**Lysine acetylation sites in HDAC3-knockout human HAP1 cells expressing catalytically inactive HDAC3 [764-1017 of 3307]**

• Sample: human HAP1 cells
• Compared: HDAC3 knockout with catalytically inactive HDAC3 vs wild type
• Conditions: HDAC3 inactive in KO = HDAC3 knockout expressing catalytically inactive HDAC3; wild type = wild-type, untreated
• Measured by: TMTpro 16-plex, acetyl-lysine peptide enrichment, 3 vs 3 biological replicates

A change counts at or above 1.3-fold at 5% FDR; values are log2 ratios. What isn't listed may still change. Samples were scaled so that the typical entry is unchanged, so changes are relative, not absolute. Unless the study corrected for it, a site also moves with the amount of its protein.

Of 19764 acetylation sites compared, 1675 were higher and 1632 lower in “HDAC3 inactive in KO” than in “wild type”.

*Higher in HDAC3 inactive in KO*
symbol	residue	accession	log2_ratio	replicates_agreeing
RBBP6	K1030	Q7Z6E9	+0.8	2/2
TJP2	K1042	Q9UDY2	+0.8	2/2
DPF2	K216	Q92785	+0.8	3/3
PXN	K362	P49023	+0.8	3/3
GULP1	K105	Q9UBP9	+0.8	3/3
BAZ2A	K926	Q9UIF9	+0.8	3/3
ARID1A	K250	O14497	+0.8	3/3
NCL	K16	P19338	+0.8	3/3
NOLC1	K197	Q14978	+0.8	3/3
ZBTB10	K497	Q96DT7	+0.8	2/2
NCOR2	K1959	Q9Y618	+0.8	3/3
ZMYND8	K562	Q9ULU4	+0.8	2/2
RBPMS	K104	Q93062	+0.8	2/2
CORO1C	K418	Q9ULV4	+0.8	3/3
ANKRD11	K986	Q6UB99	+0.8	3/3
VAT1	K61	Q99536	+0.8	3/3
HNRNPAB	K91	Q99729	+0.8	3/3
HS1BP3	K337	Q53T59	+0.8	3/3
ZC3H13	K1650	Q5T200	+0.8	3/3
DPF2	K258	Q92785	+0.8	3/3
TRIM24	K891	O15164	+0.8	3/3
PCM1	K786	Q15154	+0.8	2/2
DPPA4	K77	Q7L190	+0.8	3/3
MYH10	K1241	P35580	+0.8	3/3
STARD9	K570	Q9P2P6	+0.8	3/3
RIF1	K1738	Q5UIP0	+0.8	3/3
ZMYM4	K1438	Q5VZL5	+0.8	3/3
NOP56	K375	O00567	+0.8	2/2
ZSCAN25	K457	Q6NSZ9	+0.8	3/3
DPPA4	K107	Q7L190	+0.8	3/3
ACOT8	K169	O14734	+0.8	2/2
ZNF724	K167	A8MTY0	+0.8	2/2
RIF1	K1615	Q5UIP0	+0.8	3/3
MYBBP1A	K71	Q9BQG0	+0.8	3/3
KANSL1	K600	Q7Z3B3	+0.8	2/2
WBP11	K565	Q9Y2W2	+0.8	3/3
PDCD11	K378	Q14690	+0.8	2/2
SMARCA5	K440	O60264	+0.8	3/3
ARIH2	K344	O95376	+0.8	2/2
HMGN3	K55	Q15651	+0.8	3/3
CAMK2D	K322	Q13557	+0.8	2/2
PLCH1	K1082	Q4KWH8	+0.8	2/2
LPP	K162	Q93052	+0.8	3/3
FHL3	K235	Q13643	+0.8	3/3
VIM	K168	P08670	+0.8	3/3
ZNF217	K853	O75362	+0.8	3/3
ZMYND8	K333	Q9ULU4	+0.8	3/3
DDX21	K668	Q9NR30	+0.8	3/3
RIF1	K315	Q5UIP0	+0.8	3/3
PDLIM7	K450	Q9NR12	+0.8	2/2
RRBP1	K270	Q9P2E9	+0.8	3/3
KRT8	K185	P05787	+0.8	3/3
MDC1	K854	Q14676	+0.8	2/2
CHAMP1	K617	Q96JM3	+0.8	3/3
ZNF292	K2716	O60281	+0.8	3/3
RBM4	K71	Q9BWF3	+0.8	2/2
PUM3	K221	Q15397	+0.8	3/3
PSAP	K37	P07602	+0.8	2/2
CECR2	K1475	Q9BXF3	+0.8	3/3
ZC3H7B	K374	Q9UGR2	+0.8	3/3
BRD4	K685	O60885	+0.8	3/3
PDCD11	K1647	Q14690	+0.8	2/2
TOP2A	K1367	P11388	+0.8	3/3
SETD2	K730	Q9BYW2	+0.8	2/2
NOP9	K236	Q86U38	+0.8	3/3
EIF4G2	K529	P78344	+0.8	2/2
PHF6	K273	Q8IWS0	+0.8	2/2
GLCCI1	K448	Q86VQ1	+0.8	3/3
SETD2	K846	Q9BYW2	+0.8	3/3
ZNF638	K609	Q14966	+0.8	2/2
HELZ	K1299	P42694	+0.8	3/3
SHTN1	K51	A0MZ66	+0.8	2/2
TES	K24	Q9UGI8	+0.8	2/2
SFSWAP	K570	Q12872	+0.8	2/2
RSL1D1	K145	O76021	+0.8	2/2
NSD1	K1580	Q96L73	+0.8	2/2
THRAP3	K811	Q9Y2W1	+0.8	3/3
CNOT2	K321	Q9NZN8	+0.8	2/2
TPX2	K75	Q9ULW0	+0.8	3/3
CBX1	K9	P83916	+0.8	3/3
RANBP2	K1652	P49792	+0.8	3/3
RBM14	K149	Q96PK6	+0.8	3/3
FNDC3B	K536	Q53EP0	+0.8	2/2
FTSJ3	K233	Q8IY81	+0.8	3/3
TXNDC5	K150	Q8NBS9	+0.8	3/3
ZMYM3	K1078	Q14202	+0.8	2/2
CTNNBL1	K83	Q8WYA6	+0.8	3/3
CEBPZ	K314	Q03701	+0.8	3/3
DPF2	K196	Q92785	+0.8	2/2
MYBBP1A	K631	Q9BQG0	+0.8	2/2
NIPBL	K697	Q6KC79	+0.8	2/2
RREB1	K215	Q92766	+0.8	2/2
MITF	K128	O75030	+0.8	3/3
RBM17	K332	Q96I25	+0.8	3/3
RLF	K1740	Q13129	+0.8	3/3
ZMYM3	K577	Q14202	+0.8	2/2
SMARCC1	K592	Q92922	+0.8	3/3
NOL6	K93	Q9H6R4	+0.8	2/2
PNISR	K367	Q8TF01	+0.8	3/3
SFPQ	K703	P23246	+0.8	3/3
ZC3H14	K160	Q6PJT7	+0.8	3/3
SAFB	K294	Q15424	+0.8	3/3
GNL3	K253	Q9BVP2	+0.8	3/3
BRIX1	K17	Q8TDN6	+0.8	3/3
RIF1	K518	Q5UIP0	+0.8	3/3
RRP12	K833	Q5JTH9	+0.8	3/3
FNBP1L	K321	Q5T0N5	+0.8	3/3
ANLN	K59	Q9NQW6	+0.8	2/2
MXRA7	K147	P84157	+0.8	2/2
HNRNPAB	K118	Q99729	+0.8	2/2
RANBP2	K1370	P49792	+0.8	3/3
HMGN1	K27	P05114	+0.8	3/3
PRPF40A	K385	O75400	+0.8	3/3
TCHH	K1375	Q07283	+0.8	3/3
PTPN1	K347	P18031	+0.8	3/3
CSRP2	K118	Q16527	+0.8	3/3
NUP50	K127	Q9UKX7	+0.8	3/3
PJA1	K156	Q8NG27	+0.8	3/3
PPFIA1	K236	Q13136	+0.8	2/2
SDAD1	K302	Q9NVU7	+0.8	2/2
KMT2C	K1766	Q8NEZ4	+0.7	2/2
FTSJ3	K31	Q8IY81	+0.7	3/3
PDCD11	K167	Q14690	+0.7	2/2
ACSL3	K507	O95573	+0.7	3/3
PPIG	K48	Q13427	+0.7	3/3
ZC3H18	K827	Q86VM9	+0.7	3/3
BICRA	K1071	Q9NZM4	+0.7	3/3

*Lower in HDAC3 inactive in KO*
gene	residue	protein_id	log2_ratio	replicates_agreeing
NEK9	K422	Q8TD19	-0.7	2/2
SPTAN1	K1853	Q13813	-0.7	2/2
SERPINB6	K246	P35237	-0.7	3/3
VPS4B	K155	O75351	-0.7	3/3
EIF5B	K275	O60841	-0.7	3/3
CKB	K107	P12277	-0.7	3/3
GPI	K130	P06744	-0.7	3/3
ASRGL1	K164	Q7L266	-0.7	2/2
GOT2	K94	P00505	-0.7	3/3
RPGR	K90	Q92834	-0.7	3/3
ELP1	K968	O95163	-0.7	3/3
AKAP9	K3518	Q99996	-0.7	2/2
HMGB3	K65	O15347	-0.7	3/3
SMC4	K876	Q9NTJ3	-0.7	3/3
TSNAX	K261	Q99598	-0.7	3/3
CSE1L	K83	P55060	-0.7	3/3
HMGB2	K141	P26583	-0.7	3/3
PYGL	K29	P06737	-0.7	3/3
SOX4	K154	Q06945	-0.7	2/2
SMC4	K607	Q9NTJ3	-0.7	3/3
SH3BGRL	K17	O75368	-0.7	3/3
RFK	K137	Q969G6	-0.7	2/2
PLEC	K3231	Q15149	-0.7	2/2
UCHL3	K110	P15374	-0.7	2/2
MINPP1	K234	Q9UNW1	-0.7	3/3
ZC2HC1A	K159	Q96GY0	-0.7	2/2
RPL23A	K36	P62750	-0.7	3/3
GPI	K241	P06744	-0.7	3/3
GPI	K362	P06744	-0.7	3/3
HSPA1A	K550	P0DMV8	-0.7	3/3
WARS2	K354	Q9UGM6	-0.7	2/2
TALDO1	K314	P37837	-0.7	3/3
FH	K292	P07954	-0.7	2/2
TLN1	K2099	Q9Y490	-0.7	3/3
EIF3A	K679	Q14152	-0.7	3/3
PFAS	K677	O15067	-0.7	3/3
UBA2	K505	Q9UBT2	-0.7	3/3
HMGN5	K253	P82970	-0.7	3/3
HMGB3	K155	O15347	-0.7	3/3
MAPRE1	K66	Q15691	-0.7	3/3
LRBA	K175	P50851	-0.7	2/2
UBA1	K465	P22314	-0.7	3/3
PDAP1	K117	Q13442	-0.7	3/3
EPRS1	K512	P07814	-0.7	3/3
PALM	K46	O75781	-0.7	3/3
LMNA	K341	P02545	-0.7	2/2
HSPA4L	K356	O95757	-0.7	3/3
RBBP9	K33	O75884	-0.7	2/2
CKB	K265	P12277	-0.7	3/3
MME	K745	P08473	-0.7	3/3
LDHA	K228	P00338	-0.7	3/3
BRF1	K590	Q92994	-0.7	3/3
PSMD9	K198	O00233	-0.7	2/2
C11orf54	K194	Q9H0W9	-0.7	2/2
KIAA1143	K132	Q96AT1	-0.7	2/2
PNP	K254	P00491	-0.7	3/3
HSPA1A	K257	P0DMV8	-0.7	3/3
SMC2	K892	O95347	-0.7	3/3
QARS1	K230	P47897	-0.7	3/3
DCTN2	K102	Q13561	-0.7	3/3
EPRS1	K943	P07814	-0.7	2/2
DPP3	K202	Q9NY33	-0.7	2/2
PKN2	K92	Q16513	-0.7	3/3
GLRX3	K92	O76003	-0.7	2/2
TRIAP1	K42	O43715	-0.7	3/3
CMBL	K36	Q96DG6	-0.7	3/3
IDE	K899	P14735	-0.7	3/3
DPP3	K342	Q9NY33	-0.7	3/3
ESD	K185	P10768	-0.7	3/3
CSE1L	K726	P55060	-0.7	3/3
DPYSL2	K480	Q16555	-0.7	3/3
CS	K215	O75390	-0.7	3/3
HADH	K301	Q16836	-0.7	2/2
NME2	K39	P22392	-0.7	3/3
IMPDH1	K428	P20839	-0.7	2/2
SEC23A	K556	Q15436	-0.7	2/2
SMC2	K898	O95347	-0.7	3/3
MARS1	K420	P56192	-0.7	2/2
PIN4	K39	Q9Y237	-0.7	3/3
SMC2	K481	O95347	-0.7	2/2
PGM2	K97	Q96G03	-0.7	3/3
LTA4H	K519	P09960	-0.7	2/2
GON7	K94	Q9BXV9	-0.7	3/3
ARPC2	K256	O15144	-0.7	3/3
HMGB1	K141	P09429	-0.7	3/3
HMGB3	K165	O15347	-0.7	3/3
CCDC88A	K1242	Q3V6T2	-0.7	2/2
PDCD6IP	K350	Q8WUM4	-0.7	3/3
EIF5B	K282	O60841	-0.7	2/2
CACYBP	K143	Q9HB71	-0.7	2/2
CD59	K63	P13987	-0.7	3/3
AGL	K17	P35573	-0.7	2/2
PPP5C	K135	P53041	-0.7	3/3
BPNT1	K274	O95861	-0.7	2/2
ADK	K61	P55263	-0.7	2/2
DNAJA2	K39	O60884	-0.7	2/2
CAT	K499	P04040	-0.7	2/2
CD55	K142	P08174	-0.7	3/3
HSPA4L	K736	O95757	-0.7	3/3
RFX7	K698	Q2KHR2	-0.7	2/2
GART	K20	P22102	-0.7	2/2
SPAG7	K173	O75391	-0.7	2/2
TPI1	K188	P60174	-0.7	3/3
RPA1	K206	P27694	-0.7	3/3
ITGA4	K189	P13612	-0.7	3/3
PITX1	K85	P78337	-0.7	3/3
CNOT3	K175	O75175	-0.7	3/3
ALDOA	K312	P04075	-0.7	3/3
TPD52	K180	P55327	-0.7	3/3
IPO5	K503	O00410	-0.7	3/3
LIG1	K22	P18858	-0.7	2/2
PTPA	K337	Q15257	-0.7	3/3
EPRS1	K148	P07814	-0.7	3/3
HSPA1A	K319	P0DMV8	-0.7	3/3
CPT2	K433	P23786	-0.7	3/3
PDCD5	K97	O14737	-0.7	3/3
RNPEP	K446	Q9H4A4	-0.7	3/3
FASN	K1065	P49327	-0.7	3/3
PGK1	K291	P00558	-0.7	3/3
HSPA4L	K573	O95757	-0.7	3/3
AGL	K755	P35573	-0.7	3/3
ESD	K246	P10768	-0.7	2/2
LMNA	K260	P02545	-0.7	3/3
MKLN1	K78	Q9UL63	-0.7	3/3
TIGAR	K82	Q9NQ88	-0.7	3/3
ACO2	K409	Q99798	-0.7	3/3
FKBP1A	K48	P62942	-0.7	3/3